Protein abundance in roots of uninoculated maize seedlings grown in calcium chloride solution (1 to 262 of 1050)

Maize seedlings (hybrid Dekalb 7815) were germinated on paper and grown for five days in aerated calcium chloride solution with no added nitrogen. Their roots were pooled from several plants and analysed by label-free LC-MS/MS. These plants are the uninoculated controls for an experiment with the nitrogen-fixing endophyte Herbaspirillum seropedicae.

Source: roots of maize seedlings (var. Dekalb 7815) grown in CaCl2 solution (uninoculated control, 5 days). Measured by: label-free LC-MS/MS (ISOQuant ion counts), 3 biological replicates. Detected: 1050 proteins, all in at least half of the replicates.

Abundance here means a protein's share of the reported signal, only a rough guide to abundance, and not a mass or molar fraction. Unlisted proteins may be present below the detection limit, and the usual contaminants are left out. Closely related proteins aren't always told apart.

rank,gene name,protein name,share (%)
1,GAPC3,"Glyceraldehyde-3-phosphate dehydrogenase 3, cytosolic",0.93
2,LOC542718,Glyceraldehyde-3-phosphate dehydrogenase,0.88
3,LOC100283382,Peroxidase,0.86
4,ATPB,"ATP synthase subunit beta, mitochondrial",0.85
5,SBP1,Herbicide safener binding protein,0.82
6,ZEAMMB73_Zm00001d032695,Malate dehydrogenase,0.78
7,LOC541942,5-methyltetrahydropteroyltriglutamate--homocysteine methyltransferase 1,0.77
8,ENO1,Enolase 1,0.75
9,LOC100192117,Pathogenesis-related protein 10,0.72
10,LOC103654203,Putative subtilase family protein,0.7
11,LOC100284287,O-methyltransferase ZRP4,0.69
12,LOC100282150,Adenosylhomocysteinase,0.66
13,PER66,Peroxidase,0.65
14,BX9,DIMBOA UDP-glucosyltransferase BX9,0.64
15,LOC103627222,Peptidyl-prolyl cis-trans isomerase,0.63
16,ZEAMMB73_Zm00001d010920,S-adenosylmethionine synthase,0.63
17,LOC103648195,NAD(P)-binding Rossmann-fold superfamily protein,0.62
18,ZEAMMB73_Zm00001d030725,Heat shock protein 70,0.61
19,ZEAMMB73_Zm00001d011087,Actin-7,0.59
20,ZEAMMB73_Zm00001d002543,Histone H4,0.58
21,PRO4,Profilin-4,0.57
22,adh1,Alcohol dehydrogenase 1,0.56
23,COMT,Caffeic acid 3-O-methyltransferase,0.56
24,LOC100191390,Exoglucanase1,0.56
25,ZEAMMB73_Zm00001d046449,Elongation factor 1-alpha9,0.55
26,LOC100272913,Fructose-bisphosphate aldolase,0.54
27,ZEAMMB73_Zm00001d012675,Glutathione S-transferase 1,0.53
28,SUS1,Sucrose synthase 2,0.52
29,LOC100285098,Elongation factor 2,0.5
30,ARF1,ADP-ribosylation factor,0.49
31,LOC542261,Fructose-bisphosphate aldolase,0.48
32,ZEAMMB73_Zm00001d013367,Tubulin alpha chain,0.48
33,LOC100286309,Elongation factor 1-alpha,0.46
34,ZEAMMB73_Zm00001d017271,Adenosine kinase 2,0.45
35,FRK2,Fructokinase-2,0.45
36,LOC100274579,Phosphoglycerate kinase,0.44
37,atp1-a2,ATP synthase subunit alpha,0.42
38,GAPC1,"Glyceraldehyde-3-phosphate dehydrogenase 1, cytosolic",0.41
39,ANT2,"ADP,ATP carrier protein 2, mitochondrial",0.41
40,ZEAMMB73_Zm00001d026458,Cysteine protease 1,0.41
41,ZEAMMB73_Zm00001d019312,Dirigent protein,0.41
42,LOC100194360,S-adenosylmethionine synthase,0.4
43,gln1-3,Glutamine synthetase,0.39
44,LOC541714,5-methyltetrahydropteroyltriglutamate--homocysteine methyltransferase 1,0.39
45,LOC100273601,60S acidic ribosomal protein P0,0.39
46,ZEAMMB73_Zm00001d042930,Histone H2B,0.38
47,PIP1-5,Aquaporin PIP1-5,0.38
48,ZEAMMB73_Zm00001d017526,Aquaporin PIP1-2,0.38
49,ZEAMMB73_Zm00001d039865,Triose phosphate isomerase4,0.38
50,LOC100273935,Germin-like protein subfamily 2 member 1,0.38
51,LOC100285887,APx1-Cytosolic Ascorbate Peroxidase,0.37
52,pdc3,Pyruvate decarboxylase isozyme 3,0.37
53,LOC542316,Enolase2,0.36
54,LOC100857032,Cold shock protein 2,0.36
55,LOC103639279,APx1-Cytosolic Ascorbate Peroxidase,0.35
56,GLU1,"4-hydroxy-7-methoxy-3-oxo-3,4-dihydro-2H-1,4-benzoxazin-2-yl glucoside beta-D-glucosidase 1, chloroplastic",0.34
57,ZEAMMB73_Zm00001d019563,Aquaporin PIP2-1,0.33
58,UPTG,Probable UDP-arabinopyranose mutase 1,0.33
59,CRT,Calreticulin,0.33
60,ZEAMMB73_Zm00001d004687,O-methyltransferase ZRP4,0.33
61,LOC100279549,UDP-glucose 6-dehydrogenase,0.32
62,PIP1-3,Aquaporin PIP1-3/PIP1-4,0.32
63,LOC100193705,Alanine aminotransferase 2 mitochondrial,0.32
64,ZEAMMB73_Zm00001d021421,UTP--glucose-1-phosphate uridylyltransferase,0.32
65,PER70,Peroxidase 70,0.32
66,LOC100286306,Vacuolar ATP synthase subunit B isoform 1,0.31
67,LOC541617,Mitochondrial phosphate transporter1,0.3
68,LOC542505,Peroxidase,0.3
69,ZEAMMB73_Zm00001d041550,Heat shock 70 kDa protein 3,0.3
70,ZEAMMB73_Zm00001d012391,Delta-1-pyrroline-5-carboxylate synthase,0.3
71,HSP90-2,HSP protein,0.3
72,LOC103629234,Histone H2A,0.29
73,RPS8,Small ribosomal subunit protein eS8,0.29
74,ZEAMMB73_Zm00001d045042,Sucrose synthase,0.28
75,LOC100279351,Peroxidase,0.28
76,LOC100280585,Guanine nucleotide-binding protein beta subunit-like protein,0.28
77,ZEAMMB73_Zm00001d041657,OSJNBa0024J22.14-like protein,0.28
78,ZEAMMB73_Zm00001d003730,Histone H3.2,0.28
79,ZEAMMB73_Zm00001d020401,Putative cinnamyl alcohol dehydrogenase 6,0.28
80,ZEAMMB73_Zm00001d006008,Heat shock protein 90-2,0.28
81,lox1,Lipoxygenase,0.27
82,Q41741,Eukaryotic initiation factor 4A,0.27
83,LOC100192461,Serine hydroxymethyltransferase,0.27
84,ZEAMMB73_Zm00001d026490,Plasma membrane ATPase,0.27
85,ZEAMMB73_Zm00001d017274,Phenylalanine ammonia-lyase,0.27
86,P49087,V-type proton ATPase catalytic subunit A,0.26
87,ZEAMMB73_Zm00001d006760,Eukaryotic translation initiation factor 5A,0.26
88,LOC100216946,Guanine nucleotide-binding protein beta subunit-like protein,0.26
89,LOC100274039,Early nodulin-like protein 16,0.26
90,ZEAMMB73_Zm00001d003006,Aquaporin PIP2-5,0.26
91,ZEAMMB73_Zm00001d028998,Hydroxyproline-rich glycoprotein family protein,0.26
92,LOC100273404,Actin-7,0.26
93,ZEAMMB73_Zm00001d042541,Lipoxygenase2,0.26
94,LOC100193733,Peroxidase,0.26
95,LOC100381923,Leucine aminopeptidase 2 chloroplastic,0.26
96,LOC100193804,40S ribosomal protein S12,0.25
97,LOC103653801,Adenosine kinase 2,0.25
98,UBF9,Ubiquitin-ribosomal protein eS31 fusion protein,0.25
99,LOC100273659,Glutathione reductase cytosolic,0.24
100,LOC100280540,Actin-2,0.24
101,LOC100193447,UDP-glucuronic acid decarboxylase 5,0.24
102,LOC100193260,GTP-binding nuclear protein,0.24
103,ZEAMMB73_Zm00001d034602,Methylenetetrahydrofolate reductase,0.23
104,LOC107548102,Peroxidase,0.23
105,LOC542348,Eukaryotic initiation factor4a,0.23
106,LOC100192516,60S ribosomal protein L3-1,0.23
107,ZEAMMB73_Zm00001d002690,Plasma membrane intrinsic protein1,0.23
108,LOC100285894,Peroxidase,0.23
109,ZEAMMB73_Zm00001d028102,Outer mitochondrial membrane protein porin,0.23
110,ZEAMMB73_Zm00001d010251,Guanosine nucleotide diphosphate dissociation inhibitor,0.23
111,ZEAMMB73_Zm00001d009488,ATP synthase subunit beta,0.23
112,CPN60I,"Chaperonin CPN60-1, mitochondrial",0.23
113,P30792,"2,3-bisphosphoglycerate-independent phosphoglycerate mutase",0.22
114,GRF1,14-3-3-like protein GF14-6,0.22
115,ZEAMMB73_Zm00001d034856,Elongation factor Tu,0.22
116,LOC100285497,UDP-glucose 6-dehydrogenase,0.22
117,LOC103635086,ATP-citrate synthase beta chain protein 2,0.22
118,ZEAMMB73_Zm00001d013410,Actin-1,0.22
119,LOC542421,Calnexin homolog2,0.22
120,LOC100276245,Peroxidase,0.21
121,ZEAMMB73_Zm00001d048021,Allene oxide synthase1,0.21
122,ZEAMMB73_Zm00001d041663,Jasmonate-induced protein,0.21
123,ndpk1,Nucleoside diphosphate kinase 1,0.21
124,PAL1,Phenylalanine/tyrosine ammonia-lyase,0.21
125,ZEAMMB73_Zm00001d009848,60S ribosomal protein L18-3,0.21
126,LOC542464,Peroxidase,0.21
127,ZEAMMB73_Zm00001d020636,Cysteine proteinase 2,0.21
128,ZEAMMB73_Zm00001d043086,23-bisphosphoglycerate-independent phosphoglycerate mutase 1,0.2
129,ZEAMMB73_Zm00001d028630,Heat shock cognate 70 kDa protein 2,0.2
130,LOC541700,"6-phosphogluconate dehydrogenase, decarboxylating",0.2
131,cox2,Cytochrome c oxidase subunit 2,0.2
132,TUBB8,Tubulin beta-8 chain,0.2
133,BIPE2,Luminal-binding protein 2,0.2
134,LOC100282067,Endonuclease 2,0.2
135,ZEAMMB73_Zm00001d047477,Nascent polypeptide-associated complex alpha subunit-like protein,0.2
136,LOC100272932,Germin-like protein subfamily T member 1,0.2
137,P93805,"Phosphoglucomutase, cytoplasmic 2",0.2
138,ZEAMMB73_Zm00001d049409,Aconitate hydratase,0.2
139,LOC542529,40S ribosomal protein S6,0.19
140,LOC100192106,Patellin-1,0.19
141,ZEAMMB73_Zm00001d028426,40S ribosomal protein S20-1,0.19
142,ZEAMMB73_Zm00001d039043,Aspartic proteinase A1,0.19
143,LOC100282351,60S ribosomal protein L12,0.19
144,PIP2-4,Aquaporin PIP2-4,0.19
145,LOC100281811,Actin-7,0.19
146,LOC100284250,NDR1/HIN1-like 1,0.19
147,ZEAMMB73_Zm00001d052308,Clathrin heavy chain 2,0.19
148,LOC100501585,Monodehydroascorbate reductase homolog1,0.19
149,LOC103650140,Dihydrolipoyl dehydrogenase,0.19
150,LOC100283536,HXXXD-type acyl-transferase family protein,0.18
151,ZEAMMB73_Zm00001d052494,Pyruvate kinase,0.18
152,TCTP,Translationally-controlled tumor protein homolog,0.18
153,ZEAMMB73_Zm00001d004855,Actin-7,0.18
154,ZEAMMB73_Zm00001d016189,Dirigent,0.18
155,vdac2,Outer mitochondrial membrane protein porin,0.18
156,LOC100273230,Dirigent protein,0.18
157,LOC100284349,Ribosomal protein L15,0.18
158,ZEAMMB73_Zm00001d036959,Elongation factor gamma1,0.18
159,ZEAMMB73_Zm00001d027527,40S ribosomal protein SA,0.18
160,LOC541795,Voltage-dependent anion channel protein1b,0.18
161,FRK1,Fructokinase-1,0.18
162,LOC100286153,5-methyltetrahydropteroyltriglutamate--homocysteine methyltransferase,0.17
163,ZEAMMB73_Zm00001d052689,Glycine--tRNA ligase mitochondrial 1,0.17
164,LOC100277743,Triacylglycerol lipase-like 1,0.17
165,LOC100501719,Dihydrolipoyl dehydrogenase,0.17
166,ZEAMMB73_Zm00001d024245,Glyoxylase1,0.17
167,LOC542617,40S ribosomal protein S27,0.17
168,LOC100191681,60S ribosomal protein L2,0.17
169,LOC100273311,Aspartate aminotransferase,0.17
170,ZEAMMB73_Zm00001d050196,Alpha/beta-Hydrolases superfamily protein,0.17
171,LOC100274311,Methylmalonate-semialdehyde dehydrogenase [acylating] mitochondrial,0.16
172,ZEAMMB73_Zm00001d021615,Cathepsin B-like cysteine proteinase 3,0.16
173,ZEAMMB73_Zm00001d047479,Superoxide dismutase,0.16
174,ZEAMMB73_Zm00001d020898,Heat shock protein 90-2,0.16
175,LOC100282529,Dirigent protein,0.16
176,LOC100282431,Peroxidase,0.16
177,LOC100275372,Hydroxyproline-rich glycoprotein family protein,0.16
178,LOC100284590,Patellin-1,0.16
179,ZEAMMB73_Zm00001d034644,Actin depolymerizing factor3,0.15
180,LOC107546759,Peroxidase,0.15
181,ZEAMMB73_Zm00001d015426,V-type proton ATPase catalytic subunit A,0.15
182,ZEAMMB73_Zm00001d009567,Fasciclin-like arabinogalactan protein 7,0.15
183,LOC100283329,Succinate--CoA ligase,0.15
184,LOC100283716,T-complex protein 1 subunit alpha,0.15
185,ZEAMMB73_Zm00001d032370,Co-chaperone protein SBA1,0.15
186,LOC100284247,Putative mitochondrial-processing peptidase subunit alpha-2 chloroplastic/mitochondrial,0.15
187,LOC100282430,Ribosomal protein L19,0.15
188,ZEAMMB73_Zm00001d049500,40S ribosomal protein S3-1,0.15
189,ZEAMMB73_Zm00001d051161,Phenylalanine ammonia lyase3,0.15
190,LOC103650330,Beta-glucosidase 17,0.14
191,LOC100382075,60S ribosomal protein L4-1,0.14
192,PIP2-3,Aquaporin PIP2-3,0.14
193,ZEAMMB73_Zm00001d048158,40S ribosomal protein S3a,0.14
194,LOC100280177,40S ribosomal protein S15a-1,0.14
195,LOC542549,Nana plant2,0.14
196,ZEAMMB73_Zm00001d017809,Heat shock 70 kDa protein 17,0.14
197,PHYT II,Phytase2,0.14
198,ZEAMMB73_Zm00001d049830,Nascent polypeptide-associated complex subunit alpha-like protein 3,0.14
199,LOC542217,Alpha-mannosidase,0.14
200,LOC100285226,14-3-3-like protein,0.14
201,CAD,Probable cinnamyl alcohol dehydrogenase,0.14
202,ZEAMMB73_Zm00001d007234,Ascorbate peroxidase2,0.13
203,LOC103646212,Adenosine kinase 2,0.13
204,LOC100274264,Malate dehydrogenase,0.13
205,LOC100272868,Putative cinnamyl alcohol dehydrogenase 6,0.13
206,LOC100283974,40S ribosomal protein S2,0.13
207,ZEAMMB73_Zm00001d043601,Malic enzyme,0.13
208,ZEAMMB73_Zm00001d038792,Phosphotransferase,0.13
209,PCNA,Proliferating cell nuclear antigen,0.13
210,LOC100383654,Soluble epoxide hydrolase,0.13
211,ZEAMMB73_Zm00001d039079,Isocitrate dehydrogenase2,0.13
212,GDH1,Glutamate dehydrogenase,0.13
213,ZEAMMB73_Zm00001d012420,Heat shock 70 kDa protein,0.13
214,RPS4,Small ribosomal subunit protein eS4,0.13
215,LOC100283354,Prolyl carboxypeptidase like protein,0.13
216,LOC100282885,Elongation factor 1-beta,0.13
217,TUBA3,Tubulin alpha-3 chain,0.12
218,ZEAMMB73_Zm00001d034807,Late embryogenesis abundant protein group 2,0.12
219,ZEAMMB73_Zm00001d033457,Tubulin beta-3 chain,0.12
220,LOC100382120,Monodehydroascorbate reductase 1 peroxisomal,0.12
221,LOC541699,"6-phosphogluconate dehydrogenase, decarboxylating",0.12
222,ZEAMMB73_Zm00001d013428,Phosphoglucomutase2,0.12
223,ZEAMMB73_Zm00001d026619,Pyruvate kinase,0.12
224,PER1,Peroxidase 1,0.12
225,LOC100282124,Peroxidase,0.12
226,ZEAMMB73_Zm00001d006009,Fasciclin-like arabinogalactan protein 7,0.12
227,cl2-1,Legumin-like protein,0.12
228,LOC100282970,Putative alcohol dehydrogenase superfamily protein,0.12
229,LOC100285053,Phenazine biosynthesis PhzC/PhzF protein,0.12
230,ADH2,Alcohol dehydrogenase 2,0.12
231,ZEAMMB73_Zm00001d014073,60S ribosomal protein L23,0.12
232,ZEAMMB73_Zm00001d007446,14-3-3-like protein,0.12
233,LOC100191463,UTP--glucose-1-phosphate uridylyltransferase,0.12
234,ZEAMMB73_Zm00001d035201,60S acidic ribosomal protein P0,0.12
235,CALM1,Calmodulin,0.12
236,LOC542725,Glycine-rich RNA-binding protein 2,0.12
237,ZEAMMB73_Zm00001d009594,Aspartic proteinase A1,0.12
238,Q7SIC9,"Transketolase, chloroplastic",0.12
239,LOC100286342,Proteasome subunit beta type,0.12
240,LOC100273645,60S ribosomal protein L13,0.12
241,LOC100285365,NAD(P)H dehydrogenase (Quinone) FQR1,0.12
242,ZEAMMB73_Zm00001d036161,Coatomer subunit beta'-3,0.12
243,ZEAMMB73_Zm00001d040878,60S ribosomal protein L11-1,0.12
244,LOC100191806,Proteasome subunit beta type,0.11
245,GST4,Glutathione S-transferase 4,0.11
246,ZEAMMB73_Zm00001d034256,Glucose-6-phosphate isomerase,0.11
247,LOC103645840,D-3-phosphoglycerate dehydrogenase,0.11
248,ZEAMMB73_Zm00001d036442,Peptidyl-prolyl cis-trans isomerase,0.11
249,ZEAMMB73_Zm00001d042540,Lipoxygenase,0.11
250,LOC100283392,Peroxiredoxin-2B,0.11
251,LOC100193519,Enoyl-[acyl-carrier-protein] reductase,0.11
252,ZEAMMB73_Zm00001d036366,Basic endochitinase B,0.11
253,ZEAMMB73_Zm00001d004564,Aconitate hydratase,0.11
254,ZEAMMB73_Zm00001d023379,Pyruvate kinase,0.11
255,P80608,Cysteine synthase,0.11
256,LOC103639463,Mitochondrial outer membrane protein porin 2,0.11
257,LOC100191222,Triosephosphate isomerase,0.11
258,LOC100282847,UDP-glucose 6-dehydrogenase,0.11
259,LOC100283821,Hsp20/alpha crystallin family protein,0.11
260,ZEAMMB73_Zm00001d031556,AIR12,0.11
261,ZEAMMB73_Zm00001d021965,Peroxidase,0.11
262,ZEAMMB73_Zm00001d013086,40S ribosomal protein S18,0.11

Glycolytic enzymes lead the list, including glyceraldehyde-3-phosphate dehydrogenase, enolase and fructose-bisphosphate aldolase, together with mitochondrial ATP synthase and malate dehydrogenase. Enzymes of the methionine and S-adenosylmethionine cycle rank high, as do two class III peroxidases. The benzoxazinoid glucosyltransferase BX9 is also prominent and points to the defence chemistry typical of young maize roots.